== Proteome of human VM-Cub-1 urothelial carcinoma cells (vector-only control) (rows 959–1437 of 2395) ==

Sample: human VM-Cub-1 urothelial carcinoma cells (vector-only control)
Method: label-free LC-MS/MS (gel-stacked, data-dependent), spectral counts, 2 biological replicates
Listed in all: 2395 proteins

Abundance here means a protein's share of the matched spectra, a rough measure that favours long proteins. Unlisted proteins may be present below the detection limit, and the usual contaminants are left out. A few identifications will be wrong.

Symbol,Protein name,Abundance (%)
FASTKD5,"FAST kinase domain-containing protein 5, mitochondrial",0.03
MTHFD2,"Bifunctional methylenetetrahydrofolate dehydrogenase/cyclohydrolase, mitochondrial",0.03
CAPNS1,Calpain small subunit 1,0.03
MDH1,"Malate dehydrogenase, cytoplasmic",0.03
MRPS23,Small ribosomal subunit protein mS23,0.028
RPL8,Large ribosomal subunit protein uL2,0.028
HEXB,Beta-hexosaminidase subunit beta,0.028
AUP1,Lipid droplet-regulating VLDL assembly factor AUP1,0.027
PSMD8,26S proteasome non-ATPase regulatory subunit 8,0.027
COPG2,Coatomer subunit gamma-2,0.027
PDCD6,Programmed cell death protein 6,0.027
ERAL1,"GTPase Era, mitochondrial",0.027
ACTR1A,Alpha-centractin,0.027
RPL9,Large ribosomal subunit protein uL6,0.027
TMEM33,Transmembrane protein 33,0.027
YBX3,Y-box-binding protein 3,0.027
MAT2A,S-adenosylmethionine synthase isoform type-2,0.027
GSS,Glutathione synthetase,0.027
PSMD7,26S proteasome non-ATPase regulatory subunit 7,0.027
CNP,"2',3'-cyclic-nucleotide 3'-phosphodiesterase",0.027
PIGT,GPI-anchor transamidase component PIGT,0.027
RAD23B,UV excision repair protein RAD23 homolog B,0.027
DNAJA1,DnaJ homolog subfamily A member 1,0.027
PKN2,Serine/threonine-protein kinase N2,0.027
LRRC8A,Volume-regulated anion channel subunit LRRC8A,0.027
CKAP5,Cytoskeleton-associated protein 5,0.027
XPO7,Exportin-7,0.027
FKBP2,Peptidyl-prolyl cis-trans isomerase FKBP2,0.027
NMT1,Glycylpeptide N-tetradecanoyltransferase 1,0.027
TM9SF3,Transmembrane 9 superfamily member 3,0.027
SEC24C,Protein transport protein Sec24C,0.027
TMEM43,Transmembrane protein 43,0.027
GLRX3,Glutaredoxin-3,0.027
NDUFA13,NADH dehydrogenase [ubiquinone] 1 alpha subcomplex subunit 13,0.027
SYPL1,Synaptophysin-like protein 1,0.027
SUCLA2,"Succinate--CoA ligase [ADP-forming] subunit beta, mitochondrial",0.027
MYH10,Myosin-10,0.027
AIMP2,Aminoacyl tRNA synthase complex-interacting multifunctional protein 2,0.027
EIF5,Eukaryotic translation initiation factor 5,0.027
NDUFB9,NADH dehydrogenase [ubiquinone] 1 beta subcomplex subunit 9,0.027
CAPN2,Calpain-2 catalytic subunit,0.027
LAP3,Cytosol aminopeptidase,0.027
CPSF6,Cleavage and polyadenylation specificity factor subunit 6,0.027
LUC7L2,Putative RNA-binding protein Luc7-like 2,0.027
BZW1,eIF5-mimic protein 2,0.027
RFC2,Replication factor C subunit 2,0.027
CHCHD3,MICOS complex subunit MIC19,0.027
WDR5,WD repeat-containing protein 5,0.027
ACTL6A,Actin-like protein 6A,0.027
RBBP5,Retinoblastoma-binding protein 5,0.027
ZNF326,DBIRD complex subunit ZNF326,0.027
FASTKD2,"FAST kinase domain-containing protein 2, mitochondrial",0.027
CYFIP1,Cytoplasmic FMR1-interacting protein 1,0.027
PLBD2,Putative phospholipase B-like 2,0.027
DHRS7,Dehydrogenase/reductase SDR family member 7,0.027
NARS1,"Asparagine--tRNA ligase, cytoplasmic",0.027
RAB1B,Ras-related protein Rab-1B,0.027
STT3A,Dolichyl-diphosphooligosaccharide--protein glycosyltransferase subunit STT3A,0.027
TCERG1,Transcription elongation regulator 1,0.027
FHL2,Four and a half LIM domains protein 2,0.027
ZMPSTE24,CAAX prenyl protease 1 homolog,0.027
GRPEL1,"GrpE protein homolog 1, mitochondrial",0.027
NHERF1,Na(+)/H(+) exchange regulatory cofactor NHE-RF1,0.027
DNAJA3,"DnaJ homolog subfamily A member 3, mitochondrial",0.027
PUM3,Pumilio homolog 3,0.027
PSME1,Proteasome activator complex subunit 1,0.027
ELAC2,Zinc phosphodiesterase ELAC protein 2,0.027
PSMB3,Proteasome subunit beta type-3,0.027
CPNE1,Copine-1,0.027
LPCAT1,Lysophosphatidylcholine acyltransferase 1,0.027
ZW10,Centromere/kinetochore protein zw10 homolog,0.027
EXOSC7,Exosome complex component RRP42,0.027
RPRD1B,Regulation of nuclear pre-mRNA domain-containing protein 1B,0.027
SEC24B,Protein transport protein Sec24B,0.027
XPOT,Exportin-T,0.027
COX4I1,"Cytochrome c oxidase subunit 4 isoform 1, mitochondrial",0.027
MRPL21,Large ribosomal subunit protein bL21m,0.027
CSNK2B,Casein kinase II subunit beta,0.027
FAM83C,Protein FAM83C,0.027
SMCHD1,Structural maintenance of chromosomes flexible hinge domain-containing protein 1,0.027
RAC1,Ras-related C3 botulinum toxin substrate 1,0.027
SMARCC2,SWI/SNF complex subunit SMARCC2,0.027
MKI67,Proliferation marker protein Ki-67,0.027
SPINT1,Kunitz-type protease inhibitor 1,0.027
DNAJA2,DnaJ homolog subfamily A member 2,0.027
MGAT2,"Alpha-1,6-mannosyl-glycoprotein 2-beta-N-acetylglucosaminyltransferase",0.027
PUS1,Pseudouridylate synthase 1 homolog,0.027
BUB3,Mitotic checkpoint protein BUB3,0.027
LMAN1,Protein ERGIC-53,0.027
ITGB6,Integrin beta-6,0.027
SF3B6,Splicing factor 3B subunit 6,0.027
ATL2,Atlastin-2,0.027
CYCS,Cytochrome c,0.027
PLIN3,Perilipin-3,0.027
EEA1,Early endosome antigen 1,0.027
TM9SF2,Transmembrane 9 superfamily member 2,0.027
NUP50,Nuclear pore complex protein Nup50,0.027
PREP,Prolyl endopeptidase,0.027
SEH1L,Nucleoporin SEH1,0.027
DHX16,Pre-mRNA-splicing factor ATP-dependent RNA helicase DHX16,0.027
PSMA5,Proteasome subunit alpha type-5,0.027
TPM3,Tropomyosin alpha-3 chain,0.027
PDHA1,"Pyruvate dehydrogenase E1 component subunit alpha, somatic form, mitochondrial",0.027
HADH,"Hydroxyacyl-coenzyme A dehydrogenase, mitochondrial",0.027
SNW1,SNW domain-containing protein 1,0.027
DSG3,Desmoglein-3,0.027
MRTO4,mRNA turnover protein 4 homolog,0.027
LAS1L,Ribosomal biogenesis protein LAS1L,0.024
UPP1,Uridine phosphorylase 1,0.024
PGM1,Phosphoglucomutase-1,0.024
RRP9,U3 small nucleolar RNA-interacting protein 2,0.024
KIDINS220,Kinase D-interacting substrate of 220 kDa,0.024
NUP37,Nucleoporin Nup37,0.024
H2AC21,Histone H2A type 2-B,0.024
ECI1,"Enoyl-CoA delta isomerase 1, mitochondrial",0.024
FTSJ3,pre-rRNA 2'-O-ribose RNA methyltransferase FTSJ3,0.024
PYGB,"Glycogen phosphorylase, brain form",0.024
CDH1,Cadherin-1,0.024
BANF1,Barrier-to-autointegration factor,0.024
IPO9,Importin-9,0.024
PRMT5,Protein arginine N-methyltransferase 5,0.024
HACD3,Very-long-chain (3R)-3-hydroxyacyl-CoA dehydratase 3,0.024
MRPL38,Large ribosomal subunit protein mL38,0.024
RPS16,Small ribosomal subunit protein uS9,0.024
NIPSNAP1,Protein NipSnap homolog 1,0.024
ANXA7,Annexin A7,0.024
P4HA2,Prolyl 4-hydroxylase subunit alpha-2,0.024
RPAP3,RNA polymerase II-associated protein 3,0.024
COPS2,COP9 signalosome complex subunit 2,0.024
DNAJC9,DnaJ homolog subfamily C member 9,0.024
MRPL39,Large ribosomal subunit protein mL39,0.024
TKFC,Triokinase/FMN cyclase,0.024
CTSB,Cathepsin B,0.024
FAM91A1,Protein FAM91A1,0.024
GLA,Alpha-galactosidase A,0.024
SARNP,SAP domain-containing ribonucleoprotein,0.024
NPC2,NPC intracellular cholesterol transporter 2,0.024
ADSS2,Adenylosuccinate synthetase isozyme 2,0.024
SLC27A4,Long-chain fatty acid transport protein 4,0.024
PFKM,"ATP-dependent 6-phosphofructokinase, muscle type",0.024
HEXA,Beta-hexosaminidase subunit alpha,0.024
TTLL12,Tubulin--tyrosine ligase-like protein 12,0.024
LEMD3,Inner nuclear membrane protein Man1,0.024
HMGB1,High mobility group protein B1,0.024
POLR2H,"DNA-directed RNA polymerases I, II, and III subunit RPABC3",0.024
GIPC1,PDZ domain-containing protein GIPC1,0.024
LARS2,"Leucine--tRNA ligase, mitochondrial",0.024
STXBP3,Syntaxin-binding protein 3,0.024
B4GALT1,"Beta-1,4-galactosyltransferase 1",0.024
CDCP1,CUB domain-containing protein 1,0.024
DRG1,Developmentally-regulated GTP-binding protein 1,0.024
BZW2,eIF5-mimic protein 1,0.024
VAPB,Vesicle-associated membrane protein-associated protein B/C,0.024
NCBP2,Nuclear cap-binding protein subunit 2,0.024
SUB1,Activated RNA polymerase II transcriptional coactivator p15,0.024
OCIAD2,OCIA domain-containing protein 2,0.024
TIMM50,Mitochondrial import inner membrane translocase subunit TIM50,0.024
ZNF185,Zinc finger protein 185,0.024
EPS15,Epidermal growth factor receptor substrate 15,0.024
GIGYF2,GRB10-interacting GYF protein 2,0.024
ANLN,Anillin,0.024
PI4K2A,Phosphatidylinositol 4-kinase type 2-alpha,0.024
ST13P4,Putative protein FAM10A4,0.024
RP2,Protein XRP2,0.024
NANS,N-acetylneuraminate-9-phosphate synthase,0.024
RPL7A,Large ribosomal subunit protein eL8,0.024
RPS17,Small ribosomal subunit protein eS17,0.024
FADS1,Acyl-CoA (8-3)-desaturase,0.024
ANXA11,Annexin A11,0.024
SARS2,"Serine--tRNA ligase, mitochondrial",0.024
NSFL1C,NSFL1 cofactor p47,0.024
GSPT1,Eukaryotic peptide chain release factor GTP-binding subunit ERF3A,0.024
RRS1,Ribosome biogenesis regulatory protein homolog,0.024
HSPBP1,Hsp70-binding protein 1,0.024
MRPL1,Large ribosomal subunit protein uL1m,0.024
POGZ,Pogo transposable element with ZNF domain,0.024
EIF2AK2,"Interferon-induced, double-stranded RNA-activated protein kinase",0.024
SRSF3,Serine/arginine-rich splicing factor 3,0.024
SNTB2,Beta-2-syntrophin,0.024
RER1,Protein RER1,0.024
CTNNBL1,Beta-catenin-like protein 1,0.024
RBM22,Pre-mRNA-splicing factor RBM22,0.024
RPS20,Small ribosomal subunit protein uS10,0.024
FKBP8,Peptidyl-prolyl cis-trans isomerase FKBP8,0.024
PPP1R12A,Protein phosphatase 1 regulatory subunit 12A,0.024
MCCC1,"Methylcrotonoyl-CoA carboxylase subunit alpha, mitochondrial",0.024
NUCB1,Nucleobindin-1,0.024
POLR2C,DNA-directed RNA polymerase II subunit RPB3,0.024
NIT2,Omega-amidase NIT2,0.024
TNPO3,Transportin-3,0.024
MARCHF5,E3 ubiquitin-protein ligase MARCHF5,0.024
CACYBP,Calcyclin-binding protein,0.024
GOLGA2,Golgin subfamily A member 2,0.024
ACTR2,Actin-related protein 2,0.024
ERBIN,Erbin,0.024
CBX1,Chromobox protein homolog 1,0.024
TOR3A,Torsin-3A,0.024
COPE,Coatomer subunit epsilon,0.024
MARCKS,Myristoylated alanine-rich C-kinase substrate,0.024
SKP1,S-phase kinase-associated protein 1,0.024
MINPP1,Multiple inositol polyphosphate phosphatase 1,0.024
H2AZ1,Histone H2A.Z,0.024
PSMD12,26S proteasome non-ATPase regulatory subunit 12,0.024
EXOSC4,Exosome complex component RRP41,0.024
INTS4,Integrator complex subunit 4,0.024
NME2,Nucleoside diphosphate kinase B,0.024
UBE2N,Ubiquitin-conjugating enzyme E2 N,0.024
PRDX2,Peroxiredoxin-2,0.024
SSR4,Translocon-associated protein subunit delta,0.024
PIK3R4,Phosphoinositide 3-kinase regulatory subunit 4,0.024
ALDH1B1,"Aldehyde dehydrogenase X, mitochondrial",0.024
RAP2B,Ras-related protein Rap-2b,0.024
MED23,Mediator of RNA polymerase II transcription subunit 23,0.024
DIDO1,Death-inducer obliterator 1,0.024
DNAJB11,DnaJ homolog subfamily B member 11,0.024
TWF2,Twinfilin-2,0.024
NLN,"Neurolysin, mitochondrial",0.024
NUDC,Nuclear migration protein nudC,0.024
CTR9,RNA polymerase-associated protein CTR9 homolog,0.024
DCXR,L-xylulose reductase,0.024
SCAMP3,Secretory carrier-associated membrane protein 3,0.024
CRNKL1,Crooked neck-like protein 1,0.024
ADNP,Activity-dependent neuroprotector homeobox protein,0.022
RPL23,Large ribosomal subunit protein uL14,0.022
PALS2,Protein PALS2,0.021
TTI1,TELO2-interacting protein 1 homolog,0.021
ARL6IP5,PRA1 family protein 3,0.021
RNPEP,Aminopeptidase B,0.021
PPP2CB,Serine/threonine-protein phosphatase 2A catalytic subunit beta isoform,0.021
RPS6,Small ribosomal subunit protein eS6,0.021
RPA1,Replication protein A 70 kDa DNA-binding subunit,0.021
FNTA,Protein farnesyltransferase/geranylgeranyltransferase type-1 subunit alpha,0.021
DLG1,Disks large homolog 1,0.021
EWSR1,RNA-binding protein EWS,0.021
DBNL,Drebrin-like protein,0.021
EBP,"3-beta-hydroxysteroid-Delta(8),Delta(7)-isomerase",0.021
SPOUT1,28S rRNA (uridine-N(3))-methyltransferase,0.021
PRKAR2A,cAMP-dependent protein kinase type II-alpha regulatory subunit,0.021
CDK11B,Cyclin-dependent kinase 11B,0.021
HMGCL,"Hydroxymethylglutaryl-CoA lyase, mitochondrial",0.021
CSTF2,Cleavage stimulation factor subunit 2,0.021
RDX,Radixin,0.021
HDAC1,Histone deacetylase 1,0.021
ANO6,Anoctamin-6,0.021
METAP1,Methionine aminopeptidase 1,0.021
TGFB1,Transforming growth factor beta-1 proprotein,0.021
NACA,"Nascent polypeptide-associated complex subunit alpha, muscle-specific form",0.021
AP1M1,AP-1 complex subunit mu-1,0.021
CLPTM1,Putative lipid scramblase CLPTM1,0.021
NRDC,Nardilysin,0.021
RBM19,Probable RNA-binding protein 19,0.021
KIF14,Kinesin-like protein KIF14,0.021
SLFN5,Schlafen family member 5,0.021
RRP12,RRP12-like protein,0.021
TERF2IP,Telomeric repeat-binding factor 2-interacting protein 1,0.021
TMEM132A,Transmembrane protein 132A,0.021
ANXA8,Annexin A8,0.021
UGT8,2-hydroxyacylsphingosine 1-beta-galactosyltransferase,0.021
TEX10,Testis-expressed protein 10,0.021
NOL9,Polynucleotide 5'-hydroxyl-kinase NOL9,0.021
USP9X,Ubiquitin carboxyl-terminal hydrolase 9X,0.021
DPM1,Dolichol-phosphate mannosyltransferase subunit 1,0.021
SAFB2,Scaffold attachment factor B2,0.021
RBM15,RNA-binding protein 15,0.021
RPL13A,Large ribosomal subunit protein uL13,0.021
ARF4,ADP-ribosylation factor 4,0.021
SLC25A22,Mitochondrial glutamate carrier 1,0.021
VPS26A,Vacuolar protein sorting-associated protein 26A,0.021
ATAD3B,ATPase family AAA domain-containing protein 3B,0.021
WDHD1,WD repeat and HMG-box DNA-binding protein 1,0.021
ATXN2L,Ataxin-2-like protein,0.021
HPRT1,Hypoxanthine-guanine phosphoribosyltransferase,0.021
EIF4E,Eukaryotic translation initiation factor 4E,0.021
DERL1,Derlin-1,0.021
ATXN10,Ataxin-10,0.021
MRPS31,Small ribosomal subunit protein mS31,0.021
FDPS,Farnesyl pyrophosphate synthase,0.021
SYMPK,Symplekin,0.021
TXNL1,Thioredoxin-like protein 1,0.021
CAPZA2,F-actin-capping protein subunit alpha-2,0.021
COPS4,COP9 signalosome complex subunit 4,0.021
COX5A,"Cytochrome c oxidase subunit 5A, mitochondrial",0.021
PPP1CB,Serine/threonine-protein phosphatase PP1-beta catalytic subunit,0.021
TOE1,Target of EGR1 protein 1,0.021
TRRAP,Transformation/transcription domain-associated protein,0.021
CSNK1A1,Casein kinase I isoform alpha,0.021
TM9SF4,Transmembrane 9 superfamily member 4,0.021
MRPL23,Large ribosomal subunit protein uL23m,0.021
IK,Protein Red,0.021
SNRPD2,Small nuclear ribonucleoprotein Sm D2,0.021
UTP14A,U3 small nucleolar RNA-associated protein 14 homolog A,0.021
SF3A2,Splicing factor 3A subunit 2,0.021
HSD17B12,Very-long-chain 3-oxoacyl-CoA reductase,0.021
FIS1,Mitochondrial fission 1 protein,0.021
GSR,"Glutathione reductase, mitochondrial",0.021
MMS19,MMS19 nucleotide excision repair protein homolog,0.021
DUT,"Deoxyuridine 5'-triphosphate nucleotidohydrolase, mitochondrial",0.021
CRTAP,Cartilage-associated protein,0.021
TWF1,Twinfilin-1,0.021
RMDN3,Regulator of microtubule dynamics protein 3,0.021
NDUFV2,"NADH dehydrogenase [ubiquinone] flavoprotein 2, mitochondrial",0.021
HSDL1,Inactive hydroxysteroid dehydrogenase-like protein 1,0.021
AP3B1,AP-3 complex subunit beta-1,0.021
ASCC3,Activating signal cointegrator 1 complex subunit 3,0.021
GSTO1,Glutathione S-transferase omega-1,0.021
COMT,Catechol O-methyltransferase,0.021
SEC13,Protein SEC13 homolog,0.021
ADPGK,ADP-dependent glucokinase,0.021
RHOG,Rho-related GTP-binding protein RhoG,0.021
DHX36,ATP-dependent DNA/RNA helicase DHX36,0.021
IVD,"Isovaleryl-CoA dehydrogenase, mitochondrial",0.021
SLC25A4,ADP/ATP translocase 1,0.021
NOL10,Nucleolar protein 10,0.021
THOP1,Thimet oligopeptidase,0.021
LTA4H,Leukotriene A-4 hydrolase,0.021
ANAPC1,Anaphase-promoting complex subunit 1,0.021
GAR1,H/ACA ribonucleoprotein complex subunit 1,0.021
SUN1,SUN domain-containing protein 1,0.021
LRWD1,Leucine-rich repeat and WD repeat-containing protein 1,0.021
AFAP1L2,Actin filament-associated protein 1-like 2,0.021
ATP5ME,"ATP synthase F(0) complex subunit e, mitochondrial",0.021
CDC23,Cell division cycle protein 23 homolog,0.021
AATF,Protein AATF,0.021
IDH2,"Isocitrate dehydrogenase [NADP], mitochondrial",0.021
SPINT2,Kunitz-type protease inhibitor 2,0.021
AIMP1,Aminoacyl tRNA synthase complex-interacting multifunctional protein 1,0.021
SERPINB1,Leukocyte elastase inhibitor,0.021
ATP2C1,Calcium-transporting ATPase type 2C member 1,0.021
SLC25A32,Solute carrier family 25 member 32,0.021
ACACA,Acetyl-CoA carboxylase 1,0.021
GRB2,Growth factor receptor-bound protein 2,0.021
RAB8A,Ras-related protein Rab-8A,0.021
RCL1,RNA 3'-terminal phosphate cyclase-like protein,0.021
HNRNPH2,Heterogeneous nuclear ribonucleoprotein H2,0.021
HINT2,Adenosine 5'-monophosphoramidase HINT2,0.021
NCSTN,Nicastrin,0.021
SPTLC2,Serine palmitoyltransferase 2,0.021
POLR1C,DNA-directed RNA polymerases I and III subunit RPAC1,0.021
CD2AP,CD2-associated protein,0.021
GYS1,"Glycogen [starch] synthase, muscle",0.021
GTF3C5,General transcription factor 3C polypeptide 5,0.021
TNC,Tenascin,0.021
BAZ1A,Bromodomain adjacent to zinc finger domain protein 1A,0.021
RSF1,Remodeling and spacing factor 1,0.021
RAB34,Ras-related protein Rab-34,0.021
RBM12B,RNA-binding protein 12B,0.021
CUL4A,Cullin-4A,0.021
SDHB,"Succinate dehydrogenase [ubiquinone] iron-sulfur subunit, mitochondrial",0.021
LMO7,LIM domain only protein 7,0.021
MYO6,Unconventional myosin-VI,0.021
TXN,Thioredoxin,0.021
TUBA1C,Tubulin alpha-1C chain,0.021
TMEM126A,Transmembrane protein 126A,0.021
GOLGA4,Golgin subfamily A member 4,0.021
GFPT1,Glutamine--fructose-6-phosphate aminotransferase [isomerizing] 1,0.021
CERS2,Ceramide synthase 2,0.021
TRIM16,Tripartite motif-containing protein 16,0.021
NDUFA10,"NADH dehydrogenase [ubiquinone] 1 alpha subcomplex subunit 10, mitochondrial",0.021
MRPL46,Large ribosomal subunit protein mL46,0.021
NIBAN2,Protein Niban 2,0.021
NAPA,Alpha-soluble NSF attachment protein,0.021
RAB35,Ras-related protein Rab-35,0.021
MRPS7,Small ribosomal subunit protein uS7m,0.021
RPL38,Large ribosomal subunit protein eL38,0.021
ESRP1,Epithelial splicing regulatory protein 1,0.021
DHX38,Pre-mRNA-splicing factor ATP-dependent RNA helicase PRP16,0.021
NDUFA8,NADH dehydrogenase [ubiquinone] 1 alpha subcomplex subunit 8,0.021
PLD3,5'-3' exonuclease PLD3,0.021
TGFBI,Transforming growth factor-beta-induced protein ig-h3,0.021
STAT3,Signal transducer and activator of transcription 3,0.021
BCL2L13,Bcl-2-like protein 13,0.021
EXOSC10,Exosome complex component 10,0.021
PSAP,Prosaposin,0.021
CALU,Calumenin,0.021
VPS45,Vacuolar protein sorting-associated protein 45,0.021
STAG1,Cohesin subunit SA-1,0.018
PDE12,"2',5'-phosphodiesterase 12",0.018
RPL13,Large ribosomal subunit protein eL13,0.018
APOO,MICOS complex subunit MIC26,0.018
PDIA5,Protein disulfide-isomerase A5,0.018
TOR1A,Torsin-1A,0.018
ADD1,Alpha-adducin,0.018
ITPA,Inosine triphosphate pyrophosphatase,0.018
PEDS1,Plasmanylethanolamine desaturase 1,0.018
LAMTOR1,Ragulator complex protein LAMTOR1,0.018
PEPD,Xaa-Pro dipeptidase,0.018
RTRAF,"RNA transcription, translation and transport factor protein",0.018
PCM1,Pericentriolar material 1 protein,0.018
SEC23A,Protein transport protein Sec23A,0.018
SCAF4,SR-related and CTD-associated factor 4,0.018
ATP5MF,"ATP synthase F(0) complex subunit f, mitochondrial",0.018
ESD,S-formylglutathione hydrolase,0.018
SLC38A2,Sodium-coupled neutral amino acid symporter 2,0.018
SLIRP,"SRA stem-loop-interacting RNA-binding protein, mitochondrial",0.018
ANP32E,Acidic leucine-rich nuclear phosphoprotein 32 family member E,0.018
DNAJC3,DnaJ homolog subfamily C member 3,0.018
SEPTIN10,Septin-10,0.018
WDR74,WD repeat-containing protein 74,0.018
EXOSC6,Exosome complex component MTR3,0.018
EIF5B,Eukaryotic translation initiation factor 5B,0.018
CNN2,Calponin-2,0.018
PSMD4,26S proteasome non-ATPase regulatory subunit 4,0.018
PHF5A,PHD finger-like domain-containing protein 5A,0.018
CUL1,Cullin-1,0.018
VAMP3,Vesicle-associated membrane protein 3,0.018
EEF1B2,Elongation factor 1-beta,0.018
RPL35A,Large ribosomal subunit protein eL33,0.018
PRPF31,U4/U6 small nuclear ribonucleoprotein Prp31,0.018
RALB,Ras-related protein Ral-B,0.018
CDC37,Hsp90 co-chaperone Cdc37,0.018
ATRX,Transcriptional regulator ATRX,0.018
PGRMC2,Membrane-associated progesterone receptor component 2,0.018
MPRIP,Myosin phosphatase Rho-interacting protein,0.018
CBX5,Chromobox protein homolog 5,0.018
PPP1R13L,RelA-associated inhibitor,0.018
LPCAT4,Lysophospholipid acyltransferase LPCAT4,0.018
SLC25A1,"Tricarboxylate transport protein, mitochondrial",0.018
AIP,AH receptor-interacting protein,0.018
MAK16,Protein MAK16 homolog,0.018
RPL31,Large ribosomal subunit protein eL31,0.018
RPL10A,Large ribosomal subunit protein uL1,0.018
SMARCE1,SWI/SNF-related matrix-associated actin-dependent regulator of chromatin subfamily E member 1,0.018
KIAA2013,Uncharacterized protein KIAA2013,0.018
XRCC1,DNA repair protein XRCC1,0.018
ATP5PD,"ATP synthase peripheral stalk subunit d, mitochondrial",0.018
SAE1,SUMO-activating enzyme subunit 1,0.018
DBT,"Lipoamide acyltransferase component of branched-chain alpha-keto acid dehydrogenase complex, mitochondrial",0.018
CUL3,Cullin-3,0.018
ABHD12,Lysophosphatidylserine lipase ABHD12,0.018
CDC40,Pre-mRNA-processing factor 17,0.018
DHRS4,Dehydrogenase/reductase SDR family member 4,0.018
G3BP2,Ras GTPase-activating protein-binding protein 2,0.018
APOBEC3C,DNA dC->dU-editing enzyme APOBEC-3C,0.018
SEMA4B,Semaphorin-4B,0.018
RPS23,Small ribosomal subunit protein uS12,0.018
PABPN1,Polyadenylate-binding protein 2,0.018
ASH2L,Set1/Ash2 histone methyltransferase complex subunit ASH2,0.018
ARPC1A,Actin-related protein 2/3 complex subunit 1A,0.018
MBNL1,Muscleblind-like protein 1,0.018
ABCC1,Multidrug resistance-associated protein 1,0.018
SAMM50,Sorting and assembly machinery component 50 homolog,0.018
ANAPC7,Anaphase-promoting complex subunit 7,0.018
TPD52L2,Tumor protein D54,0.018
PTPA,Serine/threonine-protein phosphatase 2A activator,0.018
RTN3,Reticulon-3,0.018
COPZ1,Coatomer subunit zeta-1,0.018
DOCK10,Dedicator of cytokinesis protein 10,0.018
TRA2A,Transformer-2 protein homolog alpha,0.018
GRSF1,G-rich sequence factor 1,0.018
TRIP11,Thyroid receptor-interacting protein 11,0.018
FADS3,Fatty acid desaturase 3,0.018
EIF6,Eukaryotic translation initiation factor 6,0.018
EHBP1L1,EH domain-binding protein 1-like protein 1,0.018
CYB5R3,NADH-cytochrome b5 reductase 3,0.018
NOP2,28S rRNA (cytosine(4447)-C(5))-methyltransferase,0.018
RAD50,DNA repair protein RAD50,0.018
GRWD1,Glutamate-rich WD repeat-containing protein 1,0.018
ATAD1,Outer mitochondrial transmembrane helix translocase,0.018
POLD2,DNA polymerase delta subunit 2,0.018
LAD1,Ladinin-1,0.018
TOPBP1,DNA topoisomerase 2-binding protein 1,0.018
CORO1B,Coronin-1B,0.018
HMOX2,Heme oxygenase 2,0.018
EIF2S1,Eukaryotic translation initiation factor 2 subunit 1,0.018
UFD1,Ubiquitin recognition factor in ER-associated degradation protein 1,0.018
RCE1,CAAX prenyl protease 2,0.018
SMAD3,Mothers against decapentaplegic homolog 3,0.018
RDH11,Retinol dehydrogenase 11,0.018
NVL,Nuclear valosin-containing protein-like,0.018
TSR1,Pre-rRNA-processing protein TSR1 homolog,0.018
MDC1,Mediator of DNA damage checkpoint protein 1,0.018
MESD,LRP chaperone MESD,0.018
SEPTIN11,Septin-11,0.018
RPL27A,Large ribosomal subunit protein uL15,0.018
COPS5,COP9 signalosome complex subunit 5,0.018
TSN,Translin,0.018
PSMB4,Proteasome subunit beta type-4,0.018
SAMD9,Sterile alpha motif domain-containing protein 9,0.018
SUMF2,Inactive C-alpha-formylglycine-generating enzyme 2,0.018